Hordeum vulgare F2EFR1 – 40S ribosomal protein S6

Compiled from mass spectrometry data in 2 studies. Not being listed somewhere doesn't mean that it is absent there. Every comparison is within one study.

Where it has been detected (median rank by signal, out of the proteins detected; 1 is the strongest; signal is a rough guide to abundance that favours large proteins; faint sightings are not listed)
root tip [rank 500 of 3900 (1 study)]
root [rank 800 of 1900 (1 study)]
shoot [rank 830 of 1800 (1 study)]

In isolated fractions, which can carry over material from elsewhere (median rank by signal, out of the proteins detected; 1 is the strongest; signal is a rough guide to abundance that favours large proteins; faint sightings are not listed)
root tip, chromosome-depleted fraction [rank 280 of 4200 (1 study)]
root tip, chromosomes [rank 390 of 3400 (1 study)]